## Q8SCM7 PHIKZ285, Pseudomonas phage phiKZ

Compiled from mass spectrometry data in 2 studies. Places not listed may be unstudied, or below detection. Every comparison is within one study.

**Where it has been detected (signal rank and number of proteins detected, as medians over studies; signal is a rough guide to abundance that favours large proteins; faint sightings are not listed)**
• cultured cells (Pseudomonas aeruginosa with Pseudomonas phage phiKZ)  no. 1100 of 3000 (2 studies, 330 to 1800)

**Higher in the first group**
• phiKZ infection (5 min) vs uninfected, without Juk — Pseudomonas aeruginosa cells grown in culture — 6× (n=3)

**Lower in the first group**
• Juk-expressing vs Juk-lacking cells, both infected with phiKZ for 5 min — Pseudomonas aeruginosa cells grown in culture — 4.3× (n=3)